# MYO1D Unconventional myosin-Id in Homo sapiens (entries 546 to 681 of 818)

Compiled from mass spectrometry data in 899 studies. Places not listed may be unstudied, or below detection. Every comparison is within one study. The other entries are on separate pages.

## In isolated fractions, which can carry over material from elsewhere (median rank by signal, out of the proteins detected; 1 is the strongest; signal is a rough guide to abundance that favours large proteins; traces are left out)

- L363 cells, cell surface [no. 480 of 3000 (1 study)]
- appendix, lysosome-enriched fraction [no. 410 of 2100 (1 study)]
- aorta, heparin cation exchange peak [no. 390 of 1900 (1 study)]
- pancreatic cancer stem cells, culture medium [no. 340 of 1400 (1 study)]
- cerebral cortex, sarkosyl-insoluble fraction [no. 380 of 1800 (1 study)]
- DOK cells, migrasomes [no. 480 of 2300 (1 study)]
- HT-1197 cells, amyloid fraction [no. 400 of 1500 (1 study)]
- HCT116 cells, nucleus [no. 730 of 4700 (1 study)]
- angular gyrus, Sarkosyl-soluble fraction [no. 680 of 4000 (1 study)]
- U2OS cells, chromatin [no. 620 of 3100 (1 study)]
- NBL-S cells, plasma membrane [no. 810 of 4800 (1 study)]
- kidney tubulointerstitium, extracellular matrix-enriched fraction [no. 460 of 1500 (1 study)]
- HIPEC cells, extracellular vesicles [no. 570 of 2200 (1 study)]
- PNT2 cells, membranes [no. 690 of 3000 (1 study)]
- HBEC34-KT cells, culture medium [no. 890 of 5000 (1 study)]
- K562 cells, lysosomes [no. 800 of 3700 (1 study)]
- K562 cells, mitochondria insoluble fraction [no. 690 of 2700 (1 study)]
- HEK293 cells, chromatin [no. 900 of 4500 (1 study)]
- cerebral cortex, microvessels [no. 1000 of 6100 (1 study)]
- HIPEC cells, extracellular vesicles (Homo sapiens with Human betaherpesvirus 5) [no. 640 of 2300 (1 study)]
- AMO-1 cells, cell surface [no. 740 of 3000 (2 studies, 620 to 860)]
- HEK293T cells, microsomes [no. 1100 of 6400 (1 study)]
- retinal pigment epithelium, mitochondria-enriched fraction [no. 940 of 4100 (1 study)]
- foreskin fibroblasts, cytoplasm [no. 1100 of 5900 (1 study)]
- HEK293 cells, Sarkosyl-soluble fraction [no. 900 of 3300 (1 study)]
- vascular smooth muscle cells, extracellular vesicles [no. 1000 of 3900 (1 study)]
- white matter, extracellular vesicles [no. 1000 of 3500 (1 study)]
- neuroblastoma xenograft, plasma membrane [no. 1200 of 4400 (1 study)]
- HEK293F cells, nucleus [no. 1400 of 5100 (1 study)]
- engineered vascular tissue, soluble extract [no. 1800 of 8100 (1 study)]

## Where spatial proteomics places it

- plasma membrane (UniProt gives cytoplasm and perikaryon) [U2OS cells, NCI-H322 cells, HEK293 cells, SGBS preadipocytes, iNeurons]

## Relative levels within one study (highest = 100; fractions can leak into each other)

- large intestine cancer cell lines 100, biliary tract cancer cell lines 88, stomach cancer cell lines 85, esophagus cancer cell lines 59, down to autonomic ganglia cancer cell lines 11
- HBMEC/ciB cells plasma membrane 100, HBMEC/ciB cells crude membranes 47, hCMEC/D3 cells plasma membrane 11, hCMEC/D3 cells crude membranes 9
- fractions of HEK293 cells: plasma membrane 100, crude membranes 14, whole 2, cytosol 1
- HCC70 cells 100, MCF7 cells 78, LCC2 cells 70, HCC1937 cells 66, down to BT-549 cells 29
- T47D cells 100, MCF7 cells 53, HCC1419 cells 46, BT-20 cells 44, down to HCC38 cells 21
- hepatic stellate cells 100, hepatocytes 51, liver sinusoidal endothelial cells 25, Kupffer cells 10
- foreskin fibroblasts 100, induced pluripotent stem cells 28, embryoid bodies 20
- HT-29 cells 100, induced pluripotent stem cells 51, RKO cells 21
- foreskin fibroblasts 100, embryonic stem cells 52, embryoid bodies 49
- foreskin fibroblasts 100, embryoid bodies 87, embryonic stem cells 51
- SK-MEL-1 cells 100, G-361 cells 45, SH-4 cells 24, RPMI-7951 cells 19, down to SK-MEL-3 cells 2
- NALM-6 cells 100, TALL-104 cells 93, RPMI-8402 cells 70, COG-LL-356h cells 62, down to NALM-16 cells 9
- TT cells 100, KYSE-270 cells 71, SU.86.86 cells 62, COR-L24 cells 24
- foreskin fibroblasts 100
- Caco-2 cells membranes 100, PNT2 cells membranes 15, SK-BR-3 cells membranes 9
- NUGC cells 100, MKN cells 43
- HUVEC 100, iPSC-derived endothelial cells 24, induced pluripotent stem cells 18
- HCT116 cells 100, HEK293T cells 86, U2OS cells 43, RPE1 cells 9
- PLC/PRF/5 cells 100, SNU-182 cells 48, HuH-6 cells 27, HepG2 cells 27, down to SNU-387 cells 2
- MCF7 cells 100, A431 cells 96, K562 cells 82, SK-MEL-2 cells 73, down to NCI-H2030 cells 4
- U266 cells extracellular vesicles 100, MM.1S cells extracellular vesicles 7, H929 cells extracellular vesicles 1
- AsPC-1 cells 100, Panc 10.05 cells 72, SW1990 cells 44, HPAC cells 25, down to MIA PaCa-2 cells 7
- LNCaP cells 100, HEK293 cells 96, HepG2 cells 92, MCF7 cells 77, down to GAMG cells 2
- PLC/PRF/5 cells 100, SNU-182 cells 48, PH5CM-LTb1 cells 32, Huh-6 cells 27, down to SNU-387 cells 2
- ES-2 cells 100, SK-OV-3 cells 81, IGROV1 cells 78, CaOV3 cells 72, down to OVSAHO cells 48
- gastric tumor stroma 100, gastric tumor tissue 35, gastric tumor tissue immune cells 24
- fractions of DiFi cells: extracellular vesicles 100, heavy extracellular vesicles 8
- fractions of aorta: whole extract 100, anion exchange late peak 37, anion exchange early peak 17

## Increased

- 6 Gy irradiation (48 h) vs untreated, in PBRM1 knockout cells — human 1BR3-hTERT immortalized fibroblasts — 2.9-fold (n=2)
- 22Rv1 prostate cancer cells vs benign RWPE-1 cells, both in MEM — human 22Rv1 prostate cancer cells vs human RWPE-1 benign prostate epithelial cells — 1.5-fold (n=3)
- osteogenic induction for 14 days vs growth medium (day 0), mock control cells — human ASC/TERT1 adipose-derived mesenchymal stem cells carrying an empty vector — 2.8-fold (n=3)
- osteogenic induction for 14 days vs growth medium (day 0), control shRNA cells — human ASC/TERT1 adipose-derived mesenchymal stem cells carrying a control shRNA vector — 3.3-fold (n=3)
- EBV infection (14 days) vs uninfected — primary B cells isolated from human peripheral blood and cultured — 1.7-fold (n=3)
- EBV infection (28 days) vs uninfected — primary B cells isolated from human peripheral blood and cultured — 2.2-fold (n=3)
- adipogenic differentiation (14 days) vs undifferentiated — human bone marrow-derived mesenchymal stromal cells expanded in culture — 2.4-fold (n=5)
- paraquat (100 µM, 24 h) vs untreated — primary human brain microvascular endothelial cells — 2.1-fold (n=3)
- triple-negative breast tumor vs matched adjacent non-tumor tissue — surgically resected breast tissue from patients with triple-negative breast cancer — 1.5-fold (n=9)
- differentiated cells vs stem cells — differentiated epithelial cells of human colon organoids grown in vitro vs stem cells of human colon organoids grown in vitro — 2.3-fold (n=3)
- IKKα knockout vs wild type — human colorectal cancer patient-derived organoid cells — 1.7-fold (n=3)
- 1% O2 vs 20% O2 for 7 days — primary human coronary artery endothelial cells cultured for 7 days — 1.5-fold (n=5)
- conversion into adipocyte-like cells vs non-converted fibroblasts — normal human dermal fibroblasts cultured in vitro — 2.1-fold (n=6)
- embryoid body differentiation vs undifferentiated stem cells — embryoid bodies differentiated from human HS980 embryonic stem cells vs human HS980 embryonic stem cells — 1.6-fold (n=3)
- TSPAN2 overexpression vs CD63 overexpression — extracellular vesicles from human HEK-293T cells — 1.7-fold (n=3)
- cPDS vs untreated — human HEK293T cells — 1.6-fold (n=5)
- MG132 vs DMSO in cysteine-free medium — human HEK293T cells — 1.6-fold (n=4)
- 14 days on 3D PDMS scaffolds vs day 0 — CD34-positive hematopoietic stem cells from mobilized peripheral blood of healthy donors, expanded in vitro — 2-fold (n=4)
- PHD2 and GSTP1 double knockout vs control — human HT29 colorectal cancer cells — 1.9-fold (n=3)
- induced hepatocytes vs iPSCs, both control — induced hepatocytes differentiated from human iPSCs in culture vs human induced pluripotent stem cells — 2-fold (n=5)
- day 1 vs day 0 of neuronal differentiation — H9 human embryonic stem cells differentiating into induced neurons by NGN2 induction — 1.6-fold (n=2)
- day 2 vs day 0 of neuronal differentiation — H9 human embryonic stem cells differentiating into induced neurons by NGN2 induction — 1.7-fold (n=2)
- day 4 vs day 0 of neuronal differentiation — H9 human embryonic stem cells differentiating into induced neurons by NGN2 induction — 1.4-fold (n=2)
- pro-fibrotic conditions (no bFGF, higher seeding density) vs control (bFGF) — decellularized extracellular matrix deposited by iPSC-derived cardiac fibroblasts — 3-fold (n=3)
- day 17 of differentiation vs day 0 — human induced pluripotent stem cells differentiated into keratinocytes in culture — 3.7-fold (n=5)
- day 7 of differentiation vs day 0 iPSCs — human Ff-I01 iPSCs differentiated into hepatocyte-like cells in 2D culture — 1.5-fold (n=3)
- day 9 of differentiation vs day 0 iPSCs — human Ff-I01 iPSCs differentiated into hepatocyte-like cells in 2D culture — 1.8-fold (n=3)
- day 11 of differentiation vs day 0 iPSCs — human Ff-I01 iPSCs differentiated into hepatocyte-like cells in 2D culture — 2.4-fold (n=3)
- day 13 of differentiation vs day 0 iPSCs — human Ff-I01 iPSCs differentiated into hepatocyte-like cells in 2D culture — 3.5-fold (n=3); this study has 2 more such comparisons
- apical-out suspension culture vs Matrigel culture, both in differentiation medium for 6 days — human jejunal enteroids derived from adult stem cells — 1.9-fold (n=4)
- PMA vs untreated, in SNORD127-inactivated cells — human K562 cells with SNORD127 gene inactivated — 2.4-fold (n=3)
- PMA vs untreated, in SNORD98-inactivated cells — human K562 cells with SNORD98 gene inactivated — 1.7-fold (n=4)
- PMA vs untreated, in SNORD91A-inactivated cells — human K562 cells with SNORD91A gene inactivated — 2.3-fold (n=4)
- differentiation day 1 (24 h) vs proliferating myoblasts (day -1) — immortalized human KM155C25 skeletal muscle satellite cells — 1.3-fold (n=3)
- differentiation day 2 (48 h) vs proliferating myoblasts (day -1) — immortalized human KM155C25 skeletal muscle satellite cells — 1.3-fold (n=3)
- severe alcohol-related hepatitis vs healthy liver — RIPA-soluble protein fraction of human liver tissue — 2.9-fold (n=11)
- severe alcohol-related hepatitis vs healthy liver — RIPA-insoluble protein fraction of human liver tissue — 2.6-fold (n=11)
- 10 nM R1881 vs ethanol vehicle — human LNCaP cells grown in charcoal-stripped serum medium — 1.7-fold (n=3)
- fibrotic honeycomb airways vs non-fibrotic control airways — airway cells laser-microdissected from human lung tissue sections — 1.6-fold (n=6)
- TGFb vs serum-free medium alone — human LX2 hepatic stellate cells — 1.7-fold (n=3)
- EZH2 inhibitor vs DMSO — human OCI-Ly18 diffuse large B cell lymphoma cells — 1.6-fold (n=4)
- DOT1L inhibitor plus EZH2 inhibitor vs DMSO — human OCI-Ly18 diffuse large B cell lymphoma cells — 1.5-fold (n=4)
- EZH2 inhibitor vs DMSO — human OCI-Ly7 diffuse large B cell lymphoma cells — 2-fold (n=4)
- pancreatic ductal adenocarcinoma vs normal — formalin-fixed paraffin-embedded pancreas tissue from people — 1.6-fold (n=9)
- day 59 duct-like organoids vs day 13 pancreatic progenitors — pancreatic cells differentiated in vitro from human embryonic stem cell line HUES8 — 1.3-fold (n=3)
- 500 nM brequinar (7 days) vs DMSO — human PaTu-8902 pancreatic cancer cells — 1.8-fold (n=3)
- 5 uM brequinar (7 days) vs DMSO — human PaTu-8902 pancreatic cancer cells — 1.6-fold (n=3)
- 5 uM brequinar (24 h) vs DMSO — human PaTu-8988T pancreatic cancer cells — 1.4-fold (n=3)
- PC3 prostate cancer cells vs benign RWPE-1 cells, both in MEM — human PC3 prostate cancer cells vs human RWPE-1 benign prostate epithelial cells — 4.3-fold (n=3)
- retinoic acid (7 days) vs vehicle — human SH-SY5Y neuroblastoma cells — quantified only in RA 7 d (n=3)
- heterozygous USP7 knockout vs wild type, undifferentiated — human SH-SY5Y neuroblastoma cells — 4.2-fold (n=3)
- FT671 vs DMSO, undifferentiated — human SH-SY5Y neuroblastoma cells — 2.1-fold (n=3)
- retinoic acid then retinoic acid plus TPA in 10% FBS for 6 days vs undifferentiated — human SH-SY5Y neuroblastoma cells — 3.9-fold (n=3)
- retinoic acid then retinoic acid plus TPA in 3% FBS for 6 days vs undifferentiated — human SH-SY5Y neuroblastoma cells — 2.6-fold (n=3)
- hypoxia vs normoxia, both at pH 7.4 — human SW1222 colorectal cancer cells — 2-fold (n=3)
- 2% DMSO vs N2B27 medium without DMSO — human naive pluripotent stem cells differentiated in 2D culture toward trophectoderm — 4.7-fold
- temozolomide for 3 days vs untreated — human U251 glioblastoma cells under continuous temozolomide treatment — 1.6-fold (n=5)
- temozolomide for 13 days vs untreated — human U251 glioblastoma cells under continuous temozolomide treatment — 1.5-fold (n=5)
- U266 EVs vs MM.1s EVs — extracellular vesicles from human U266 multiple myeloma cells vs extracellular vesicles from human MM.1s multiple myeloma cells — 13-fold (n=3)
- DON vs untreated — human U937 promonocytic cells — 1.7-fold (n=3)
- DON plus prostratin vs untreated — human U937 promonocytic cells — 1.7-fold (n=3)
- oscillatory shear stress vs static — human umbilical vein endothelial cells (HUVEC) cultured under flow or static conditions — 1.6-fold (n=4)

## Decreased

- long-term zinc treatment vs untreated — human 22Rv1 prostate cancer cells — 1.7-fold (n=3)
- thalidomide-degrader-resistant vs parental — human A1847 ovarian cancer cells — 1.5-fold (n=4)
- CR-1-31-B (10 nM, 36 h) vs DMSO — human A375 melanoma cells — 2.3-fold (n=4)
- BRAF-inhibitor-resistant A375R vs parental A375, both DMSO-treated — BRAF-inhibitor-resistant human A375R melanoma cells selected with PLX4032 vs human A375 melanoma cells — 1.6-fold (n=4)
- adrenocortical tumour vs normal adrenal tissue — adrenal gland tissue from children — 2.2-fold (n=32)
- term vs second trimester gestation — extracellular vesicles isolated from human amniotic fluid — 1.6-fold (n=6)
- Crohn's disease affected area vs control — ascending colon biopsies from pediatric patients — 3-fold (n=32)
- ulcerative colitis affected area vs control — ascending colon biopsies from pediatric patients — 4-fold (n=30)
- Crohn's disease affected area vs non-affected area — ascending colon biopsies from pediatric patients — 2.6-fold (n=32)
- ulcerative colitis affected area vs non-affected area — ascending colon biopsies from pediatric patients — 2.7-fold (n=9)
- BT-549 triple-negative breast cancer cells vs non-tumorigenic MCF-10A cells — human BT-549 breast cancer cells vs human MCF-10A breast epithelial cells — 7.4-fold (n=9)
- 3D culture vs 2D culture — human C3A hepatocellular carcinoma cells — 1.7-fold (n=3)
- ancestral SARS-CoV-2 (7 days) vs UV-inactivated ancestral virus — human Calu-3 lung adenocarcinoma cells — 1.4-fold (n=3)
- ancestral SARS-CoV-2 (7 days) vs not infected — human Calu-3 lung adenocarcinoma cells — 1.3-fold (n=3)
- alpha variant SARS-CoV-2 (7 days) vs not infected — human Calu-3 lung adenocarcinoma cells — 1.5-fold (n=3)